Rattus norvegicus Nudt3 (Diphosphoinositol polyphosphate phosphohydrolase 1)

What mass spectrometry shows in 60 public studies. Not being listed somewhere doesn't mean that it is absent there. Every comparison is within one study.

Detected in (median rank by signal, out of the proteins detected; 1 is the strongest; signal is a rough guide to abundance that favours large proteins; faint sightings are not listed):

cerebral cortex | rank 370 of 3900 (1 study)
cerebellum molecular layer | rank 630 of 5100 (1 study)
cerebellar white matter | rank 660 of 4900 (1 study)
trigeminal ganglion | rank 660 of 4800 (1 study)
spinal cord | rank 920 of 5500 (4 studies, 490 to 1800)
medial prefrontal cortex | rank 1100 of 4500 (1 study)
medial amygdala | rank 1200 of 4500 (1 study)
frontal cortex | rank 1300 of 5800 (2 studies, 720 to 1900)
brain | rank 1000 of 3200 (9 studies, middle half 800 to 1200)
hippocampus | rank 1200 of 4200 (10 studies, middle half 950 to 1500)
lateral septum | rank 1100 of 3800 (1 study)
PC12 cells | rank 1000 of 2900 (2 studies, 950 to 1100)
primitive heart tube | rank 1800 of 7100 (1 study)
INS-1E cells | rank 2300 of 10000 (1 study)
visual cortex | rank 1000 of 1900 (1 study)
cortical neurons | rank 1500 of 3300 (2 studies, 670 to 2200)
testis | rank 1400 of 3000 (4 studies, 1100 to 1500)
cultured neuronal cells | rank 2100 of 6300 (1 study)
neocortex | rank 1500 of 3300 (1 study)
heart left ventricle | rank 1600 of 3300 (3 studies, 1500 to 2000)
left ventricle | rank 2100 of 5400 (1 study)
heart ventricle | rank 1400 of 2100 (1 study)
right ventricle | rank 2200 of 5300 (1 study)
left atrium | rank 2300 of 5600 (1 study)
heart | rank 2000 of 4500 (6 studies, 1300 to 3200)
thymus | rank 1900 of 3800 (1 study)
right atrium | rank 2300 of 5700 (1 study)
skeletal muscle | rank 1600 of 2600 (2 studies, 1100 to 2000)
heart primordium | rank 2700 of 7200 (1 study)
liver | rank 2300 of 4600 (3 studies, 740 to 2500)
lung | rank 2600 of 5100 (3 studies, 1800 to 3700)
neurointermediate lobe of pituitary | rank 3100 of 7000 (1 study)
cardiomyocytes | rank 2800 of 5500 (1 study)
submandibular gland | rank 2700 of 4700 (1 study)
INS-1 832/13 cells | rank 2200 of 3200 (1 study)
kidney | rank 3300 of 7300 (3 studies, 2700 to 3800)
spermatids | rank 2700 of 4200 (1 study)
spermatocytes | rank 2900 of 4300 (1 study)
NR8383 cells | rank 3500 of 6000 (1 study)

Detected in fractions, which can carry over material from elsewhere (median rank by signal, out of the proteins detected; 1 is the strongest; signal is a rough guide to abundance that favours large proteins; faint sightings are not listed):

INS-1E cells, cytoplasm | rank 1100 of 6800 (1 study)

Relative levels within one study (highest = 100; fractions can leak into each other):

brain 100, testis 47, skeletal muscle 35, heart 21, down to kidney 8
testis 100, skeletal muscle 52, lung 41, kidney 28
tumor cell spheroids 100, microvascular fragment spheroids 62, angiotumoroids 46
fractions of INS-1E cells: cytoplasm 100, whole 32, nucleus 1, membranes 1

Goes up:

3 days of differentiation vs undifferentiated myoblasts, in membrane-enriched fraction of rat L6 myoblast cell line differentiated into myotubes: 1.8x (n=3)
7-day myotubes vs undifferentiated myoblasts, in membrane-enriched fraction of rat L6 myoblast cell line differentiated into myotubes: 1.8x (n=3)

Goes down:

angiotumoroid (tumor cells plus microvascular fragments) vs tumor cell spheroid, in angiotumoroids of primary rat breast tumor cells co-cultured with adipose-derived microvascular fragments in low-attachment culture vs spheroids of primary rat breast tumor cells grown in low-attachment culture: 2.2x (n=4)

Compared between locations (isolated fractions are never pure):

brain vs liver, in Rattus norvegicus: quantified only in brain (n=3)
cytoplasm vs total lysate, in Rattus norvegicus INS-1E cells: 2.4x higher (n=3)
membrane fraction vs total lysate, in Rattus norvegicus INS-1E cells: 120x lower (n=3)
nucleus vs total lysate, in Rattus norvegicus INS-1E cells: 51x lower (n=3)
liver vs brain, in Rattus norvegicus: 12x lower (n=8, technical repeats)
leg muscle vs kidney, in Rattus norvegicus: 1.9x higher (n=4)
testis vs kidney, in Rattus norvegicus: 3.7x higher (n=4)